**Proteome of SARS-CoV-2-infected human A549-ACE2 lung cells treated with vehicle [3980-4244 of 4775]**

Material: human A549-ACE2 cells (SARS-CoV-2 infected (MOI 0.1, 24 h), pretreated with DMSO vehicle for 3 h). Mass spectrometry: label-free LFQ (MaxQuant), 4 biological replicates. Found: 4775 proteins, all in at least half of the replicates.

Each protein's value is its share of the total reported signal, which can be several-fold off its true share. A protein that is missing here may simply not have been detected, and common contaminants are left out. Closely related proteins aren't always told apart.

| Symbol | Abundance (ppm) | Detected in |
| --- | --- | --- |
| ACAP2 | 7.6 | 4/4 |
| GID8 | 7.6 | 4/4 |
| DLG5 | 7.6 | 4/4 |
| TK2 | 7.6 | 4/4 |
| PCIF1 | 7.6 | 3/4 |
| NFYB | 7.6 | 4/4 |
| CCPG1 | 7.6 | 3/4 |
| APOOL | 7.6 | 4/4 |
| POU2F1/POU2F2/POU2F3 | 7.6 | 4/4 |
| TNFRSF10A | 7.6 | 4/4 |
| RMDN1 | 7.6 | 4/4 |
| CAMK2G | 7.6 | 4/4 |
| ASCC2 | 7.6 | 4/4 |
| ITGA5 | 7.6 | 4/4 |
| TRIM24 | 7.6 | 4/4 |
| ARK2N | 7.6 | 4/4 |
| RBBP5 | 7.6 | 4/4 |
| SCAF8 | 7.5 | 4/4 |
| YBEY | 7.5 | 3/4 |
| TAP2 | 7.5 | 4/4 |
| MED20 | 7.5 | 4/4 |
| HAX1 | 7.5 | 4/4 |
| ENDOG | 7.5 | 3/4 |
| MFN2 | 7.5 | 4/4 |
| CARNMT1 | 7.5 | 4/4 |
| DTWD2 | 7.5 | 3/4 |
| BORCS6 | 7.5 | 4/4 |
| PNISR | 7.5 | 4/4 |
| ABL2 | 7.5 | 3/4 |
| ZFAND5 | 7.5 | 4/4 |
| SERINC1 | 7.5 | 4/4 |
| CHAC2 | 7.5 | 4/4 |
| DHRSX | 7.5 | 3/4 |
| CASC3 | 7.5 | 4/4 |
| LGALS8 | 7.4 | 4/4 |
| MRPS21 | 7.4 | 4/4 |
| LYRM7 | 7.4 | 4/4 |
| EP300 | 7.4 | 4/4 |
| NOL8 | 7.4 | 4/4 |
| GCNT3 | 7.4 | 4/4 |
| AURKB | 7.4 | 4/4 |
| TFB1M | 7.4 | 4/4 |
| HPS6 | 7.4 | 3/4 |
| HTT | 7.4 | 3/4 |
| ZFYVE19 | 7.4 | 4/4 |
| ATG4B | 7.4 | 4/4 |
| GNAQ | 7.4 | 3/4 |
| CAMSAP1 | 7.4 | 4/4 |
| SDHAF3 | 7.4 | 3/4 |
| HMGCR | 7.3 | 4/4 |
| TSPAN15 | 7.3 | 4/4 |
| EI24 | 7.3 | 4/4 |
| SMIM12 | 7.3 | 4/4 |
| ANKRD35 | 7.3 | 2/4 |
| BRD3 | 7.3 | 3/4 |
| ZKSCAN1 | 7.3 | 4/4 |
| PTRHD1 | 7.3 | 3/4 |
| RNF31 | 7.3 | 4/4 |
| EML1 | 7.3 | 3/4 |
| PODXL | 7.3 | 4/4 |
| CRLF3 | 7.3 | 4/4 |
| BTAF1 | 7.2 | 4/4 |
| MEGF9 | 7.2 | 4/4 |
| ERCC4 | 7.2 | 4/4 |
| CDCA3 | 7.2 | 4/4 |
| ITPK1 | 7.2 | 4/4 |
| HABP4 | 7.1 | 3/4 |
| TRIAP1 | 7.1 | 4/4 |
| GPAA1 | 7.1 | 3/4 |
| MSRB2 | 7.1 | 4/4 |
| EPHB4 | 7.1 | 4/4 |
| HOMER3 | 7.1 | 4/4 |
| GALNT1 | 7.1 | 4/4 |
| NSRP1 | 7.1 | 3/4 |
| SPC25 | 7.1 | 4/4 |
| CFAP36 | 7.1 | 4/4 |
| WDR3 | 7.1 | 4/4 |
| RFT1 | 7.1 | 3/4 |
| WDR26 | 7.1 | 3/4 |
| MEA1 | 7.1 | 4/4 |
| WDR48 | 7.1 | 3/4 |
| WDR75 | 7.1 | 4/4 |
| FOXK2 | 7.1 | 4/4 |
| MAP4K4 | 7 | 4/4 |
| ACADS | 7 | 4/4 |
| C11orf68 | 7 | 3/4 |
| PANK4 | 7 | 3/4 |
| LMAN2L | 7 | 4/4 |
| SIGMAR1 | 7 | 3/4 |
| OCLN | 7 | 4/4 |
| SPNS1 | 7 | 2/4 |
| MOSPD2 | 7 | 4/4 |
| TDP2 | 7 | 4/4 |
| SFSWAP | 6.9 | 4/4 |
| TSPYL5 | 6.9 | 4/4 |
| FYTTD1 | 6.9 | 4/4 |
| DENND10/DENND10P1 | 6.9 | 4/4 |
| POLR1B | 6.9 | 3/4 |
| PSMG2 | 6.9 | 4/4 |
| NECAP1 | 6.9 | 4/4 |
| DLGAP5 | 6.9 | 4/4 |
| MLST8 | 6.9 | 4/4 |
| C2CD5 | 6.9 | 4/4 |
| Q6ZSR9 | 6.9 | 4/4 |
| AJUBA | 6.9 | 3/4 |
| RPP40 | 6.9 | 4/4 |
| CLCN7 | 6.8 | 3/4 |
| ZCCHC3 | 6.8 | 4/4 |
| RB1 | 6.8 | 4/4 |
| POLR1F | 6.8 | 4/4 |
| TNIP1 | 6.8 | 4/4 |
| MRC2 | 6.8 | 4/4 |
| BRD7 | 6.8 | 4/4 |
| PPFIBP2 | 6.8 | 4/4 |
| PPOX | 6.8 | 4/4 |
| OBSL1 | 6.8 | 2/4 |
| LRP8 | 6.8 | 4/4 |
| NFYC | 6.8 | 4/4 |
| CCND3 | 6.7 | 4/4 |
| DCAF8 | 6.7 | 4/4 |
| MCAT | 6.7 | 4/4 |
| METTL15 | 6.7 | 4/4 |
| WDR4 | 6.7 | 2/4 |
| TMEM63B | 6.7 | 2/4 |
| IFT25 | 6.7 | 3/4 |
| MARK3 | 6.7 | 4/4 |
| ANKMY2 | 6.7 | 4/4 |
| SIRT3 | 6.7 | 4/4 |
| RPP14 | 6.7 | 4/4 |
| CARD19 | 6.7 | 4/4 |
| LYRM4 | 6.7 | 4/4 |
| EXOC6B | 6.7 | 4/4 |
| DPP7 | 6.7 | 3/4 |
| SH3BP4 | 6.7 | 4/4 |
| EEFSEC | 6.6 | 4/4 |
| USP36 | 6.6 | 4/4 |
| SMOX | 6.6 | 3/4 |
| MTM1 | 6.6 | 3/4 |
| GULP1 | 6.6 | 4/4 |
| IL6ST | 6.6 | 4/4 |
| UHRF2 | 6.6 | 3/4 |
| EIPR1 | 6.6 | 2/4 |
| CHMP7 | 6.6 | 4/4 |
| RASAL2 | 6.6 | 4/4 |
| RNF7 | 6.6 | 4/4 |
| MIDEAS | 6.6 | 3/4 |
| MOB2 | 6.6 | 3/4 |
| TFCP2 | 6.6 | 3/4 |
| RAD51 | 6.6 | 2/4 |
| RPP25 | 6.6 | 4/4 |
| COQ6 | 6.6 | 2/4 |
| MED14 | 6.5 | 4/4 |
| RPIA | 6.5 | 4/4 |
| NME7 | 6.5 | 4/4 |
| FBXL18 | 6.5 | 4/4 |
| CEP43 | 6.5 | 4/4 |
| MBLAC2 | 6.5 | 4/4 |
| RHOB | 6.5 | 2/4 |
| TMEM9 | 6.5 | 2/4 |
| CTTNBP2NL | 6.5 | 4/4 |
| FNDC3A | 6.5 | 4/4 |
| MRPL42 | 6.5 | 4/4 |
| VPS36 | 6.5 | 3/4 |
| SPTY2D1 | 6.4 | 4/4 |
| RIPK1 | 6.4 | 4/4 |
| PPM1H | 6.4 | 3/4 |
| UBE4A | 6.4 | 4/4 |
| HEATR5A | 6.4 | 4/4 |
| HDAC4 | 6.4 | 2/4 |
| EED | 6.4 | 4/4 |
| MVB12A | 6.4 | 4/4 |
| HS2ST1 | 6.3 | 4/4 |
| RWDD1 | 6.3 | 4/4 |
| POP4 | 6.3 | 4/4 |
| EIF1AD | 6.3 | 4/4 |
| YPEL5 | 6.3 | 4/4 |
| SHARPIN | 6.3 | 4/4 |
| TCP11L1 | 6.3 | 4/4 |
| HMGN5 | 6.3 | 4/4 |
| SIL1 | 6.3 | 4/4 |
| YIPF3 | 6.3 | 4/4 |
| CAMK1D | 6.3 | 4/4 |
| DDX28 | 6.3 | 4/4 |
| GFER | 6.3 | 3/4 |
| HTRA2 | 6.3 | 3/4 |
| TRIM21 | 6.3 | 4/4 |
| KIF1B | 6.3 | 4/4 |
| PGM2L1 | 6.3 | 4/4 |
| INTS5 | 6.3 | 4/4 |
| GIT2 | 6.3 | 3/4 |
| THADA | 6.3 | 4/4 |
| DHRS3 | 6.2 | 4/4 |
| PRKD2 | 6.2 | 4/4 |
| NUP42 | 6.2 | 4/4 |
| QRICH1 | 6.2 | 4/4 |
| VMA21 | 6.2 | 3/4 |
| DNAJC12 | 6.2 | 4/4 |
| PLCD3 | 6.2 | 4/4 |
| CP | 6.2 | 2/4 |
| NEMP1 | 6.2 | 3/4 |
| FAM98C | 6.1 | 4/4 |
| ZFYVE27 | 6.1 | 4/4 |
| RPTOR | 6.1 | 4/4 |
| VKORC1L1 | 6.1 | 3/4 |
| MADD | 6.1 | 4/4 |
| PCF11 | 6.1 | 4/4 |
| GHDC | 6.1 | 4/4 |
| PLEKHG3 | 6.1 | 4/4 |
| SMDT1 | 6.1 | 4/4 |
| TIPIN | 6 | 4/4 |
| CYTH2 | 6 | 4/4 |
| CNOT4 | 6 | 4/4 |
| DCDC2 | 6 | 4/4 |
| OSBPL3 | 6 | 3/4 |
| GCSH | 6 | 4/4 |
| COX15 | 6 | 3/4 |
| SARG | 6 | 4/4 |
| ARRB1 | 6 | 4/4 |
| BRAP | 6 | 3/4 |
| RAP1A | 6 | 4/4 |
| CHID1 | 6 | 4/4 |
| KIF14 | 6 | 3/4 |
| MICAL2 | 6 | 4/4 |
| POLR3E | 6 | 3/4 |
| GGPS1 | 5.9 | 3/4 |
| TRAPPC12 | 5.9 | 4/4 |
| PNKP | 5.9 | 4/4 |
| AMIGO2 | 5.9 | 4/4 |
| AKAP17A | 5.9 | 4/4 |
| KLC4 | 5.9 | 4/4 |
| SMC5 | 5.9 | 2/4 |
| ZNF574 | 5.9 | 3/4 |
| EXOC2 | 5.9 | 3/4 |
| PREPL | 5.9 | 4/4 |
| TLE5 | 5.9 | 4/4 |
| PRORP | 5.9 | 4/4 |
| GCDH | 5.9 | 4/4 |
| STAT2 | 5.9 | 3/4 |
| FERMT1 | 5.9 | 4/4 |
| PLD1 | 5.9 | 4/4 |
| LIN54 | 5.9 | 4/4 |
| CMC1 | 5.9 | 3/4 |
| GAN | 5.8 | 4/4 |
| PIK3C3 | 5.8 | 3/4 |
| VAMP2 | 5.8 | 4/4 |
| ARFRP1 | 5.8 | 4/4 |
| AFTPH | 5.8 | 4/4 |
| CEP97 | 5.8 | 3/4 |
| MCM3AP | 5.8 | 4/4 |
| PDE6D | 5.8 | 4/4 |
| KRAS | 5.8 | 2/4 |
| NUF2 | 5.8 | 4/4 |
| ALG3 | 5.8 | 4/4 |
| ELP4 | 5.8 | 3/4 |
| TMEM222 | 5.7 | 3/4 |
| EEF2K | 5.7 | 3/4 |
| USP48 | 5.7 | 4/4 |
| UQCC1 | 5.7 | 4/4 |
| STBD1 | 5.7 | 3/4 |
| NUSAP1 | 5.7 | 4/4 |
| CASP6 | 5.7 | 4/4 |
| MSMO1 | 5.7 | 3/4 |
| NBR1 | 5.7 | 3/4 |
| TFIP11 | 5.7 | 3/4 |
| PIGK | 5.7 | 4/4 |